Ift25 – Intraflagellar transport protein 25 homolog in Mus musculus

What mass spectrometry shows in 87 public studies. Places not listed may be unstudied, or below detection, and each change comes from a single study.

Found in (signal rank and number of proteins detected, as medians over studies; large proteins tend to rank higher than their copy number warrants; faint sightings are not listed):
spinal cord stem cell cultures	#1700 of 7700 (1 study)
lens fiber cells	#1100 of 2300 (1 study)
C2C12 myoblasts	#1100 of 1700 (1 study)
BV-2 cells	#2500 of 8100 (1 study)
nucleus pulposus	#1800 of 4300 (1 study)
testis	#2500 of 7200 (5 studies, 1800 to 3100)
round spermatids	#2400 of 6100 (2 studies, 1700 to 3000)
thymus	#3000 of 7900 (2 studies, 2900 to 3100)
tenocytes	#2700 of 6200 (1 study)
neuroblastoma tumor	#3200 of 8200 (2 studies, 2600 to 3900)
calvarial osteoblasts	#2600 of 4800 (1 study)
colon epithelial cells	#2600 of 4700 (1 study)
cerebellum	#3000 of 6000 (2 studies, 2300 to 3600)
cortical cultures (Mus musculus with Human alphaherpesvirus 1)	#2600 of 4100 (1 study)
mIMCD3 cells	#3000 of 5400 (1 study)
spermatocytes	#3500 of 7000 (1 study)
brain endothelial cells	#3600 of 7200 (1 study)
retina	#3500 of 6700 (4 studies, 2900 to 4500)
cytotoxic T cells	#3400 of 6100 (2 studies, 3000 to 3800)
cortical cultures	#2800 of 4200 (1 study)
striatum	#3300 of 5100 (1 study)
liver	#4300 of 8600 (4 studies, 1400 to 5300)
NIH-3T3 cells	#3500 of 5800 (2 studies, 3300 to 3800)
cardiac outflow tract	#3700 of 6200 (1 study)
C2C12 cells	#3600 of 6100 (2 studies, 2400 to 4900)
pancreatic epithelial cells	#3400 of 5400 (1 study)
astrocytes	#3800 of 6200 (1 study)
pancreatic islets	#4400 of 8500 (2 studies, 4100 to 4700)
peritoneal macrophages	#4000 of 6800 (1 study)
T cells	#4100 of 7400 (1 study)
embryonic fibroblasts	#4200 of 7300 (8 studies, middle half 4000 to 4300)
embryonic stem cells	#3700 of 5600 (1 study)
brown adipose tissue	#3600 of 5300 (1 study)
hippocampus	#4300 of 7500 (2 studies, 4000 to 4600)
subcutaneous white adipose tissue	#4200 of 6900 (2 studies, 3600 to 4700)
Th2 cells	#4400 of 7200 (1 study)
cortical neurons	#4100 of 6200 (2 studies, 3800 to 4400)
adipose tissue	#4200 of 6500 (1 study)
gonadal adipose tissue	#4300 of 6400 (1 study)
Hepa 1-6 cells	#4800 of 7800 (1 study)
kidney	#5100 of 8700 (2 studies, 3200 to 6900)
ovary	#4800 of 7900 (1 study)
posterior presomitic mesoderm	#4800 of 7800 (1 study)
spermatogonia	#4800 of 7300 (1 study)
brain	#4900 of 7600 (4 studies, 4100 to 5100)
anterior presomitic mesoderm	#5200 of 7500 (1 study)
somites	#5200 of 7500 (1 study)
cerebral cortex	#5600 of 8600 (1 study)
forebrain	#5200 of 7600 (1 study)
thalamus	#5800 of 8800 (1 study)
lung	#6100 of 9100 (2 studies, 5600 to 6500)
glomeruli	#6800 of 9700 (1 study)

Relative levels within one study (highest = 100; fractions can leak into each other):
BV-2 cells 100, cultured microglia 9, microglia 8
fractions of neural stem cells: cytosol 100, whole 71, nucleus 41

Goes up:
splenic follicular B cells from mice, sorted and activated in culture with anti-IgM and IL-4 for 24 h | Myc knockout vs control | 3.1x (n=3)
primary B cells from mouse lymph nodes, activated in culture | LPS + IL-4 stimulation vs naive | 4.7x (n=3)
CD19+ B cells sorted from lymph nodes of adult C57BL/6 mice | LPS and IL-4 (24 h) vs naive | quantified only in LPS + IL-4 (n=3)
B cells purified from lymph nodes of adult C57BL/6 mice | anti-IgM (40 h) vs naive | quantified only in IgM (n=3)
B cells purified from lymph nodes of adult C57BL/6 mice | anti-IgM + anti-CD40 (40 h) vs naive | quantified only in IgM + CD40 (n=3)
B cells purified from lymph nodes of adult C57BL/6 mice | anti-IgM + anti-CD40 + IL-4 (40 h) vs naive | quantified only in IgM + CD40 + IL-4 (n=3)
B cells purified from lymph nodes of adult C57BL/6 mice | anti-IgM + IL-4 (40 h) vs naive | quantified only in IgM + IL-4 (n=3)
primary CD4+ T cells from mice transduced with a Foxk1 vector vs primary CD4+ T cells from mice transduced with an empty vector | FOXK1 overexpression vs empty vector, non-stimulated | 1.5x (n=4)
primary CD4+ T cells from mice transduced with a Foxk1 vector vs primary CD4+ T cells from mice transduced with an empty vector | FOXK1 overexpression vs empty vector, both activated with CD3/CD28 for 48 h | 1.6x (n=4)
kidney of adult male C57BL/6 mice | sepsis-associated acute kidney injury vs sepsis without kidney injury, both 24 h after LPS | 1.9x (n=6)
cytoplasmic fraction of livers from 3-month-old C57BL/6 mice | hepatocyte-specific Atg7 knockout vs control | 1.7x
SILAC heavy-labelled mouse MIN6 insulinoma cells | lean-mouse adipocyte EVs (ultracentrifugation) vs vehicle | 1.7x (n=4)
outer nuclear layer of retinas from 2.5-month-old mice | rod-specific Vhl knockout vs control | 2.3x (n=6)
sorted male germ cells from mouse testis | zygotene vs leptotene spermatocytes | 1.9x (n=3)

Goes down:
whole aorta of Srf-floxed mice treated with tamoxifen | smooth muscle Srf knockout vs Cre-negative control | 1.7x (n=6)
primary B cells from mouse lymph nodes, activated in culture | rapamycin vs no rapamycin, both with anti-IgM + anti-CD40 + IL-4 | 4x (n=3)
brain of C57BL/6J mice | 4 weeks vs 1 week of age | 1.6x (n=9)
primary CD4+ T cells from mice transduced with an empty vector | CD3/CD28 activation for 48 h vs non-stimulated, empty vector | 1.8x (n=4)
mouse embryonic fibroblasts and early iPSC colonies during reprogramming with Yamanaka factors | CYLD-deficient vs wild-type, day 3 of reprogramming | quantified only in WT day 3 (n=3)
mouse embryonic fibroblasts and early iPSC colonies during reprogramming with Yamanaka factors | CYLD-deficient vs wild-type, day 4 of reprogramming | quantified only in WT day 4 (n=3)
kidney of C57BL/6J mice | 4 weeks vs 1 week of age | quantified only in 1 week (n=10)
sorted male germ cells from mouse testis | early pachytene vs zygotene spermatocytes | 1.5x (n=3)

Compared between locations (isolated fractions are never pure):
Mus musculus | cTECs vs mTECs | 1.6x lower (n=3)
mouse neural stem cells | nucleus vs cytosol | 2.4x lower (n=4)